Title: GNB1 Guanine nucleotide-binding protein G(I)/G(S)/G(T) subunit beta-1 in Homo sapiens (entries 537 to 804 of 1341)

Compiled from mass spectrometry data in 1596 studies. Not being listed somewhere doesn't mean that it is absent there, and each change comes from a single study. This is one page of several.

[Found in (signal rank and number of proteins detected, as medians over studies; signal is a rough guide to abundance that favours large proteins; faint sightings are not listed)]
foreskin fibroblasts [no. 660 of 3000 (3 studies, 210 to 2500)]
breast milk [no. 260 of 460 (1 study)]
SaOS-2 cells [no. 1000 of 7000 (1 study)]
H4 neuroglioma cells [no. 720 of 3500 (1 study)]
vertebral bone marrow [no. 340 of 760 (1 study)]
IMR-32 cells [no. 690 of 3200 (1 study)]
hematopoietic stem cells [no. 730 of 3500 (1 study)]
Huh7 cells [no. 1000 of 6500 (14 studies, middle half 290 to 1400)]
triple-negative breast cancer cells [no. 590 of 2300 (1 study)]
SCC-25 cells [no. 710 of 3300 (1 study)]
uterine fluid [no. 620 of 2400 (1 study)]
MAST109 cells [no. 1200 of 8700 (1 study)]
RT-112 cells [no. 640 of 2600 (2 studies, 370 to 900)]
HFF-1 cells [no. 860 of 4700 (4 studies, 350 to 1500)]
SKOV3-IP1 cells [no. 1000 of 6300 (1 study)]
SK-MEL-28 cells [no. 1100 of 7000 (2 studies, 970 to 1100)]
placental villi [no. 720 of 3200 (1 study)]
T-ALL cells [no. 880 of 4800 (2 studies, 16 to 1800)]
AML cells [no. 940 of 5400 (2 studies, 280 to 1600)]
2-cell embryo [no. 1000 of 6100 (1 study)]
pheochromocytoma cells [no. 770 of 3600 (1 study)]
BJ fibroblasts [no. 640 of 2500 (1 study)]
red blood cells [no. 340 of 690 (4 studies, 150 to 570)]
U2OS cells [no. 950 of 5400 (15 studies, middle half 800 to 1600)]
H1299 cells [no. 1100 of 7300 (3 studies, 760 to 1800)]
ocular surface [no. 520 of 1600 (1 study)]
1321N1 cells [no. 1400 of 11000 (1 study)]
U937 cells [no. 950 of 5400 (6 studies, 380 to 3200)]
iPSC-derived neural cells [no. 1200 of 8300 (1 study)]
cancer-associated fibroblasts [no. 1100 of 6700 (2 studies, 380 to 1800)]
NUGC cells [no. 620 of 2200 (1 study)]
C-28/I2 cells [no. 810 of 3800 (1 study)]
trophoblast stem cells [no. 870 of 4400 (1 study)]
leukemic stem/progenitor cells [no. 1200 of 7800 (1 study)]
THP-1 cells (Homo sapiens with Mycobacterium marinum) [no. 730 of 3100 (1 study)]
LM3 cells [no. 960 of 5300 (1 study)]
skin tumor [no. 1100 of 6500 (1 study)]
ChiPS4 cells [no. 830 of 3900 (1 study)]
monocytes (Homo sapiens with Zika virus) [no. 710 of 2800 (1 study)]
NP/inner annulus fibrosus [no. 420 of 990 (1 study)]
synovial membrane [no. 1100 of 7000 (1 study)]
carotid artery [no. 260 of 370 (1 study)]
iPSC-derived astrocytes [no. 1100 of 6800 (3 studies, 320 to 2100)]
LS174T cells [no. 920 of 4700 (2 studies, 550 to 1300)]
intestine [no. 620 of 2200 (1 study)]
MCF7 cells [no. 860 of 4000 (37 studies, middle half 680 to 1200)]
skull [no. 970 of 5100 (1 study)]
CD8+ T cells [no. 690 of 2600 (3 studies, 400 to 730)]
NCI-H2030 cells [no. 1100 of 6500 (2 studies, 710 to 1500)]
Caco-2 cells [no. 940 of 4900 (6 studies, 360 to 4700)]
neural stem cells [no. 1200 of 8400 (2 studies, 600 to 1900)]
HepG2 cells [no. 1000 of 5800 (21 studies, middle half 700 to 1700)]
SK-N-SH cells (Homo sapiens with Severe acute respiratory syndrome coronavirus 2) [no. 930 of 4600 (1 study)]
SW480 cells [no. 1100 of 6700 (8 studies, middle half 790 to 1400)]
HEK293A cells [no. 900 of 4400 (1 study)]
cerebral arteries [no. 280 of 430 (1 study)]
proximal colon [no. 540 of 1600 (1 study)]
mature scar [no. 520 of 1400 (1 study)]
low-grade serous ovarian cancer cells [no. 800 of 3400 (1 study)]
monocytes [no. 760 of 3000 (3 studies, 300 to 870)]
saliva (microbial community with Homo sapiens) [no. 460 of 1100 (1 study)]
PC-3 cells [no. 1000 of 5200 (7 studies, 580 to 1300)]
distal colon [no. 560 of 1600 (1 study)]
skin-derived mast cells [no. 900 of 4100 (1 study)]
CaOV3 cells [no. 1000 of 5000 (1 study)]
liver spheroids [no. 860 of 3700 (2 studies, 640 to 1100)]
prostate cancer organoids [no. 1200 of 7100 (1 study)]
HaCaT cells [no. 710 of 2500 (9 studies, middle half 590 to 1700)]
sural nerve [no. 430 of 920 (1 study)]
451Lu cells [no. 890 of 4000 (1 study)]
HEK293T cells [no. 1000 of 4900 (43 studies, middle half 630 to 1200)]
OCI-AML2 cells [no. 1000 of 5200 (2 studies, 740 to 1300)]
lens capsule [no. 370 of 680 (2 studies, 270 to 470)]
saliva [no. 400 of 770 (3 studies, 350 to 720)]
leukocytes [no. 420 of 880 (1 study)]
skin [no. 770 of 2900 (13 studies, middle half 350 to 1100)]
small intestine epithelium [no. 430 of 890 (1 study)]
lung tumor [no. 990 of 4700 (5 studies, 240 to 2000)]
germinal vesicle oocytes [no. 1100 of 6000 (1 study)]
SW1990 cells [no. 1200 of 7000 (1 study)]
HMy2.C1R cells [no. 1300 of 7700 (1 study)]
head and neck squamous cell carcinoma tumor [no. 1400 of 9200 (1 study)]
THP-1 macrophages (Homo sapiens with Vaccinia virus) [no. 1200 of 7200 (1 study)]
RD cells (Homo sapiens with Enterovirus A71) [no. 740 of 2600 (1 study)]
peripheral blood leukocytes [no. 930 of 4100 (1 study)]
tear fluid and conjunctival cells [no. 480 of 1100 (1 study)]
HEK293T cells (Homo sapiens with Human immunodeficiency virus 2) [no. 420 of 810 (1 study)]
cultured cancer cells [no. 1300 of 8300 (1 study)]
A549 cells [no. 1200 of 6200 (29 studies, middle half 770 to 2000)]
HMC3 cells [no. 1300 of 8200 (1 study)]
iPSC-derived podocytes [no. 860 of 3400 (1 study)]
sonicate fluid [no. 780 of 2700 (1 study)]
coronary artery smooth muscle cells [no. 900 of 3600 (2 studies, 730 to 1100)]
melanoma [no. 1300 of 7300 (3 studies, 730 to 2400)]
AGS cells [no. 1100 of 5300 (3 studies, 930 to 1600)]
SW480 and SW620 cells [no. 910 of 3700 (1 study)]
LNCaP-abl cells [no. 650 of 1900 (1 study)]
BJ-5ta cells [no. 1200 of 6400 (1 study)]
stem cell-derived cardiomyocyte aggregates [no. 950 of 4000 (1 study)]
HD-MB03 cells [no. 1000 of 4300 (2 studies, 930 to 1100)]
CD4+CCR6+ T cells [no. 1100 of 5000 (1 study)]
NCI-H1568 cells [no. 1300 of 7200 (1 study)]
MOLT-4 cells [no. 1100 of 5600 (2 studies, 580 to 1700)]
Hs 578T cells [no. 1200 of 5800 (1 study)]
A2780 cells [no. 1200 of 6100 (4 studies, 400 to 2600)]
fibroblastic foci [no. 690 of 2000 (2 studies, 580 to 800)]
pancreatic neuroendocrine neoplasm [no. 1300 of 7000 (1 study)]
RKO cells [no. 1200 of 5900 (7 studies, 460 to 3600)]
PL45 cells [no. 780 of 2500 (1 study)]
gastric cancer cell lines [no. 1400 of 7500 (1 study)]
HepaRG cells [no. 740 of 2200 (3 studies, 670 to 880)]
Tig120 fibroblasts [no. 930 of 3500 (1 study)]
SK-BR-3 cells [no. 1200 of 5600 (3 studies, 470 to 2900)]
epidermis [no. 560 of 1200 (2 studies, 240 to 880)]
carotid atherosclerotic plaque [no. 1100 of 4400 (1 study)]
lymphoma cell lines [no. 1500 of 9100 (1 study)]
tear fluid [no. 840 of 2700 (6 studies, 300 to 2000)]
neuroblastoma cells [no. 640 of 1600 (3 studies, 280 to 1300)]
soleus muscle [no. 1200 of 5800 (1 study)]
NCI-H1975 cells [no. 1200 of 5500 (2 studies, 1100 to 1400)]
mobilized peripheral blood CD34+ cells [no. 1500 of 8300 (1 study)]
U-87 MG cells [no. 1200 of 5200 (4 studies, 390 to 2300)]
valve interstitial cells [no. 1400 of 7600 (1 study)]
bone marrow-derived mesenchymal stromal cells [no. 420 of 650 (1 study)]
air-liquid interface bronchial epithelial cultures (Homo sapiens with Rhinovirus C) [no. 720 of 1900 (1 study)]
HEK293T cells (Homo sapiens with Human immunodeficiency virus 1) [no. 500 of 880 (1 study)]
Caki-1 cells [no. 700 of 1700 (2 studies, 630 to 770)]
A549 cells (Homo sapiens with Influenza A virus) [no. 1400 of 7100 (4 studies, 910 to 1900)]
anterior lens capsule [no. 1200 of 5500 (1 study)]
pancreatic stroma [no. 750 of 2000 (1 study)]
hepatocyte spheroids [no. 960 of 3200 (3 studies, 470 to 1100)]
SUM159PT cells [no. 1300 of 5600 (6 studies, 110 to 4800)]
urothelial tumor cells [no. 1000 of 3700 (1 study)]
WI-38 cells [no. 860 of 2500 (1 study)]
Huh1 cells [no. 1300 of 5900 (2 studies, 940 to 1700)]
low-grade serous ovarian carcinoma cell lines [no. 1300 of 5500 (1 study)]
coronary artery [no. 510 of 880 (1 study)]
heart [no. 910 of 2800 (5 studies, 730 to 1300)]
heart left ventricle [no. 1300 of 5500 (3 studies, 1100 to 2900)]
exocrine pancreas parenchyma [no. 860 of 2500 (1 study)]
kidney cortex [no. 1200 of 4600 (2 studies, 770 to 1600)]
primary hepatocytes [no. 1200 of 4900 (3 studies, 1000 to 1200)]
esophagus [no. 1000 of 3400 (5 studies, 340 to 3200)]
MRC-5 cells (Homo sapiens with Simian adenovirus Y25 with Severe acute respiratory syndrome coronavirus 2) [no. 1400 of 5900 (1 study)]
nucleus pulposus [no. 510 of 830 (1 study)]
N/TERT-1 keratinocytes [no. 1500 of 6900 (1 study)]
drain fluid [no. 680 of 1500 (1 study)]
metastatic tumor [no. 810 of 2100 (1 study)]
sperm [no. 1000 of 3300 (8 studies, middle half 770 to 1300)]
breast tumor [no. 1100 of 4100 (5 studies, 490 to 3300)]
HFFF2 cells (Homo sapiens with Human betaherpesvirus 5) [no. 1500 of 6800 (1 study)]
HLE-B3 cells [no. 1200 of 4600 (1 study)]
2102Ep cells [no. 1000 of 3200 (1 study)]
melanoma tumor [no. 930 of 2700 (1 study)]
tumor [no. 1400 of 6200 (1 study)]
cerebrospinal fluid [no. 580 of 1000 (2 studies, 480 to 680)]
skull bone marrow [no. 1200 of 4300 (1 study)]
AMO-1 cells [no. 1200 of 3900 (2 studies, 620 to 1700)]
Calu-3 cells (Homo sapiens with Severe acute respiratory syndrome coronavirus 2) [no. 1600 of 7400 (4 studies, 490 to 1900)]
HFF cells infected with parasites (Toxoplasma gondii with Homo sapiens) [no. 1200 of 4000 (1 study)]
SET-2 cells [no. 1400 of 5900 (1 study)]
mesangial cells [no. 1500 of 6800 (1 study)]
testis [no. 840 of 2000 (1 study)]
BeWo b30 cells [no. 1200 of 4000 (1 study)]
pancreatic cancer cells [no. 1600 of 7000 (2 studies, 1500 to 1600)]
AC16 cells (Homo sapiens with Severe acute respiratory syndrome coronavirus 2) [no. 1300 of 4400 (1 study)]
SeAx cells [no. 1100 of 3500 (1 study)]
K562 cells [no. 1500 of 6000 (22 studies, middle half 990 to 2000)]
adrenal gland [no. 1400 of 4900 (2 studies, 370 to 2300)]
gastric tumor stroma [no. 760 of 1500 (1 study)]
naive pluripotent stem cells [no. 1300 of 4300 (1 study)]
choroid plexus organoids [no. 1500 of 6300 (1 study)]
RMG-1 cells [no. 980 of 2500 (1 study)]
urine [no. 580 of 900 (5 studies, 330 to 820)]
OCI-Ly1 cells [no. 1700 of 7900 (1 study)]
muscle-tendon tissue [no. 1100 of 3000 (1 study)]
HFFF-TERT fibroblasts [no. 1600 of 6900 (2 studies, 1400 to 1900)]
LS180 cells [no. 2100 of 11000 (1 study)]
HK-2 cells (Homo sapiens with Severe acute respiratory syndrome coronavirus 2) [no. 1300 of 4300 (1 study)]
blastocyst [no. 1500 of 5800 (1 study)]
dermal microvascular endothelial cells [no. 1600 of 6700 (2 studies, 1000 to 2200)]
urothelial tumoroids [no. 1200 of 3800 (1 study)]
imBMEP-A cells [no. 1200 of 3500 (1 study)]
MDA-MB-436 cells [no. 830 of 1600 (1 study)]
Expi293F cells [no. 1200 of 3400 (1 study)]
gastric tumor tissue immune cells [no. 830 of 1600 (1 study)]
NB1 cells [no. 1900 of 8300 (2 studies, 1000 to 2700)]
MKN cells [no. 980 of 2200 (1 study)]
Caki-2 cells [no. 620 of 910 (1 study)]
HCC38 cells [no. 640 of 960 (1 study)]
HFFF-TERT fibroblasts (Homo sapiens with Vaccinia virus) [no. 1700 of 6900 (2 studies, 1400 to 2100)]
NCH82 cells [no. 1100 of 2600 (1 study)]
KM12L4a cells [no. 1600 of 5600 (1 study)]
LNCaP AI cells [no. 1700 of 6700 (1 study)]
NCM460 cells [no. 780 of 1300 (1 study)]
OVSAHO cells [no. 1500 of 5000 (1 study)]
lung microvascular endothelial cells [no. 1400 of 4600 (1 study)]
dental plaque (microbial community with Homo sapiens) [no. 1100 of 2500 (1 study)]
skeletal muscle [no. 1200 of 3000 (9 studies, middle half 940 to 1400)]
LNCaP cells [no. 1500 of 5000 (8 studies, middle half 1300 to 1700)]
dermal interstitial fluid [no. 790 of 1300 (1 study)]
SW1463 cells [no. 2100 of 8600 (1 study)]
mammary xenograft tumor (Homo sapiens with Mus musculus) [no. 2000 of 8100 (1 study)]
LN-229 cells [no. 1200 of 2900 (1 study)]
trophectoderm stem cells [no. 1200 of 3000 (1 study)]
nasal epithelium ALI culture [no. 1500 of 4300 (1 study)]
stem cell-derived cerebral organoids [no. 1700 of 5600 (1 study)]
HCA2 fibroblasts [no. 1000 of 2000 (1 study)]
A431/CCKBR cells [no. 1300 of 3500 (1 study)]
A549 cells (Homo sapiens with Severe acute respiratory syndrome coronavirus 2) [no. 1500 of 4100 (4 studies, 970 to 4500)]
NCI-H838 cells [no. 1300 of 3100 (1 study)]
pancreatic islets [no. 1500 of 4100 (2 studies, 1200 to 1800)]
pancreatic ductal adenocarcinoma cells [no. 880 of 1400 (1 study)]
Huh7 cells (Homo sapiens with Severe acute respiratory syndrome coronavirus 2) [no. 1800 of 5900 (2 studies, 630 to 3000)]
CHLA-266 cells [no. 1200 of 2700 (1 study)]
surgical drain fluid [no. 970 of 1700 (1 study)]
A-498 cells [no. 2000 of 7400 (1 study)]
Calu-3 cells [no. 2100 of 7400 (2 studies, 1200 to 2900)]
hepatocytes [no. 1400 of 3500 (7 studies, 630 to 2300)]
Hep3B2.1-7 cells [no. 1900 of 6600 (1 study)]
ovarian clear cell carcinoma cells [no. 1900 of 6100 (1 study)]
SiHa cells [no. 910 of 1400 (1 study)]
MCF7-TR cells [no. 860 of 1300 (1 study)]
HFF-1 cells (Homo sapiens with Human betaherpesvirus 5) [no. 1700 of 5100 (1 study)]
nasal epithelium ALI culture (Homo sapiens with Severe acute respiratory syndrome coronavirus 2) [no. 1600 of 4300 (1 study)]
epidermis of skin equivalent [no. 1500 of 3700 (1 study)]
iPSC-derived neural stem cells [no. 940 of 1500 (1 study)]
BxPC-3 cells [no. 1400 of 3300 (3 studies, 550 to 1400)]
breast cell lines [no. 1200 of 2300 (1 study)]
pleura [no. 1800 of 5500 (1 study)]
iPSC-derived neural stem cells (Homo sapiens with Dengue virus) [no. 950 of 1500 (1 study)]
pericytes [no. 2000 of 6500 (1 study)]
EBC-1 cells [no. 1800 of 5000 (2 studies, 1300 to 2200)]
U1 cells (Homo sapiens with Human immunodeficiency virus 1) [no. 2000 of 6400 (1 study)]
liver microtissues [no. 920 of 1300 (1 study)]
lymph node perfusate [no. 980 of 1500 (1 study)]
honeycomb cyst airway [no. 1500 of 3500 (1 study)]
fibroblasts [no. 2000 of 5700 (6 studies, 110 to 3900)]
iPSC-derived neural stem cells (Homo sapiens with Zika virus) [no. 1000 of 1500 (1 study)]
293T cells [no. 1900 of 5400 (2 studies, 960 to 2900)]
nasal mucosa [no. 1300 of 2400 (2 studies, 220 to 2400)]
OMM2.3 cells [no. 1500 of 3300 (1 study)]
Caco-2 cells (Homo sapiens with Severe acute respiratory syndrome coronavirus 2) [no. 1900 of 5100 (4 studies, 1600 to 2400)]
OE33 cells [no. 1800 of 4600 (2 studies, 440 to 3100)]
epithelium overlying fibroblastic foci [no. 1300 of 2500 (1 study)]
RC-K8 cells [no. 2400 of 7800 (1 study)]
astrocytes (Homo sapiens with Human immunodeficiency virus 1 with Severe acute respiratory syndrome coronavirus 2) [no. 2000 of 5600 (1 study)]
NCI-H292 cells [no. 1200 of 2000 (1 study)]
SF188 cells [no. 1400 of 2800 (1 study)]
MO3.13 cells [no. 1200 of 1800 (4 studies, 620 to 1400)]
cancer cell lines [no. 2300 of 6900 (2 studies, 2000 to 2500)]
JSQ-3 cells [no. 1600 of 3300 (1 study)]
BT-549 cells [no. 2400 of 7000 (3 studies, 320 to 3900)]
skeletal muscle fibers [no. 1400 of 2400 (2 studies, 1200 to 1600)]
astrocytes (Homo sapiens with Severe acute respiratory syndrome coronavirus 2) [no. 2100 of 5600 (1 study)]
iPSC-derived neuronal cells [no. 2500 of 7600 (1 study)]
small airway [no. 1500 of 2600 (1 study)]
SNU-C5 cells (Homo sapiens with Escherichia coli) [no. 2800 of 9100 (1 study)]
HepAD38 cells [no. 1900 of 4400 (1 study)]
fibroblasts (Homo sapiens with human cytomegalovirus) [no. 2400 of 6600 (1 study)]
oocytes [no. 1300 of 1900 (1 study)]
HFFF-TERT fibroblasts (Homo sapiens with human cytomegalovirus) [no. 2300 of 5800 (1 study)]
tumor interstitial fluid [no. 1400 of 2200 (1 study)]
pericytes (Homo sapiens with Severe acute respiratory syndrome coronavirus 2) [no. 2500 of 6500 (1 study)]
SCC61 cells [no. 1800 of 3300 (1 study)]
SNU-C5 cells [no. 2800 of 8000 (1 study)]
olfactory neuroepithelial cells [no. 1700 of 2900 (1 study)]
dermal lymphatic endothelial cells [no. 2200 of 4600 (1 study)]